Escherichia coli rbsB Ribose import binding protein RbsB

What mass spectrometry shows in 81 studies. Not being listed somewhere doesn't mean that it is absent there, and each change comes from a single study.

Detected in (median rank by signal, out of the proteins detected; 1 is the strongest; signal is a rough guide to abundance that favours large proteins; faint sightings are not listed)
biofilm; no. 70 of 2100 (2 studies, 55 to 85)
cultured cells (Escherichia coli with Escherichia virus T7); no. 93 of 2700 (1 study)
cultured cells; no. 170 of 1700 (66 studies, middle half 78 to 300)
cultured cells (Escherichia coli with Escherichia phage hildybeyeler); no. 200 of 2400 (1 study)
adhered cells; no. 170 of 1000 (1 study)
cultured cells (Escherichia coli with Eggerthella lenta); no. 210 of 1300 (1 study)
cultured cells (Escherichia coli with Piromyces finnis); no. 670 of 1600 (1 study)
SNU-C5 cells (Homo sapiens with Escherichia coli); no. 5500 of 9100 (1 study)

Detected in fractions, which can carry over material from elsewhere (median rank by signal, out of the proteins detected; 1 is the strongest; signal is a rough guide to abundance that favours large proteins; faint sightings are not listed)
cultured cells, inclusion bodies; no. 19 of 1100 (1 study)
colony biofilm, outer membrane and extracellular matrix; no. 38 of 610 (1 study)
cultured cells, outer membrane vesicles; no. 27 of 210 (1 study)
culture medium (Escherichia phage lambda with Escherichia coli); no. 210 of 1500 (1 study)
cultured cells, extracellular vesicles; no. 160 of 660 (2 studies, 110 to 200)
cultured cells, insoluble fraction; no. 270 of 1900 (3 studies, 50 to 380)
cultured cells, 20S particles; no. 240 of 1100 (1 study)
cultured cells, protein aggregates; no. 360 of 2400 (1 study)
cultured cells, soluble fraction; no. 370 of 2100 (1 study)

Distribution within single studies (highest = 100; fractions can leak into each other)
fractions of cultured cells: Tris/Triton X-100-soluble fraction 100, Tris-soluble fraction 33

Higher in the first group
Escherichia coli K-12 MG1655 cells; L31 deletion vs wild type: 1.8x (n=3)
Escherichia coli K-12 cells; editing-deficient IleRS vs wild-type IleRS, both with clpB deletion and norvaline added: 1.6x (n=4)
Escherichia coli K-12 cells; valine added vs no addition, editing-deficient IleRS with clpB deletion: 1.6x (n=4)
Escherichia coli K-12 cells; norvaline added vs no addition, editing-deficient IleRS with clpB deletion: 2.2x (n=4)
Escherichia coli K-12 cells; valine added vs no addition, editing-deficient IleRS: 1.6x (n=4)
Escherichia coli K-12 cells; norvaline added vs no addition, editing-deficient IleRS: 2.1x (n=4)
Escherichia coli K-12 MG1655 cells grown in Gutnick minimal medium and nitrogen-starved for 24 h; hfq deletion vs wild type: 1.8x (n=3)
Escherichia coli K-12 MG1655 cultures in minimal medium; 0.95 mM glyphosate from start (chronic) vs vehicle control: 1.7x (n=3)
Escherichia coli K-12 MG1655 cultures in minimal medium; 0.95 mM glyphosate added at 4 h (acute) vs vehicle control: 2x (n=3)
engineered formatotrophic Escherichia coli K4 strains; evolved K4Me1 vs K4e parental strain: 2x (n=3)
engineered formatotrophic Escherichia coli K4 strains; evolved K4Me2 vs K4e parental strain: 1.6x (n=3)
engineered E. coli strain MX203 cultures; 0.05 mM IPTG vs no IPTG, phaB plasmid: 1.6x (n=3)
human SNU-C5 colorectal cancer cells; EPEC-1 infection (2 h) vs uninfected: 7.5x (n=2)
human SNU-C5 colorectal cancer cells; EPEC-2 infection (2 h) vs uninfected: 6.1x (n=2)
human SNU-C5 colorectal cancer cells; EPEC-1 TirAA infection (2 h) vs uninfected: 8.5x (n=2)

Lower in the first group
Escherichia coli cells; pta mutant vs wild type: 3.2x (n=3)
Escherichia coli MG1655 cells grown in LB; dnaKJ and lon deletion vs wild type: 1.7x (n=2)
Escherichia coli W3110 Δrha cells carrying a rhamnose-inducible expression vector, grown in LB; periplasmic hGH production (DsbA signal peptide) vs empty vector: 3.5x (n=3)
Escherichia coli W3110 Δrha cells carrying a rhamnose-inducible expression vector, grown in LB; periplasmic hGH production (OmpA signal peptide) vs empty vector: 8.4x (n=3)
Escherichia coli W3110 Δrha cells carrying a rhamnose-inducible expression vector, grown in LB; periplasmic hGH production (PhoA signal peptide) vs empty vector: 19x (n=3)
Escherichia coli K-12 cells growing in LB; 90 min outgrowth vs stationary phase (0 min): 2.9x (n=2)
Escherichia coli ATCC 25922 grown to early stationary phase in Mueller-Hinton broth; nitroxoline-resistant mutant M1 vs wild type: 2.3x (n=4)
Escherichia coli ATCC 25922 grown to early stationary phase in Mueller-Hinton broth; nitroxoline-resistant mutant M7 vs wild type: 2.5x (n=4)
Escherichia coli ATCC 25922 grown to early stationary phase in Mueller-Hinton broth; nitroxoline-resistant mutant M10 vs wild type: 4.2x (n=4)
Escherichia coli K-12 MG1655 cultures; lon E240K suppressor vs rnpA49 parent, both at 30 C: 1.5x (n=2)
Escherichia coli K-12 MG1655 cultures; lon E240K suppressor vs rnpA49 parent, both at 40 C: 1.7x (n=2)
Escherichia coli clinical isolate FI10 cultures in LB medium; recA deletion vs wild type, both treated with ciprofloxacin: 1.9x (n=6)
Escherichia coli ATCC 25922 cells grown in LB to early stationary phase; corramycin (0.125x MIC) vs DMSO: 2.6x (n=4)
Escherichia coli BW25113 cells grown in M9 minimal medium; glucose plus casamino acids vs glucose only, wild type: 1.7x (n=3)
Escherichia coli cells grown in M9 minimal medium; glucose plus casamino acids vs glucose only, strain LY177: 1.5x (n=3)
Escherichia coli BW25113 cells grown in Mueller Hinton broth, exponential phase; tolC ybjP double deletion vs wild type, exponential phase: 3.9x (n=3)
Escherichia coli BW25113 cells grown in Mueller Hinton broth, stationary phase; tolC ybjP double deletion vs wild type, stationary phase: 4.5x (n=3)

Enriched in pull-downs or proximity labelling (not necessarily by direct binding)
avidin pull-downs from Escherichia coli K12 cells; XP probe pull-down vs DMSO without probe: 3.4x (n=4)

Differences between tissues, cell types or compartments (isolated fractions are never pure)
Escherichia coli K-12 MG1655 cells grown in LB to early stationary phase; Tris/Triton X-100-soluble fraction vs Tris-soluble fraction: 4.5x higher (n=3)
Escherichia coli cultured cells; outer membrane vesicles vs parent whole bacteria: 3x higher (n=3)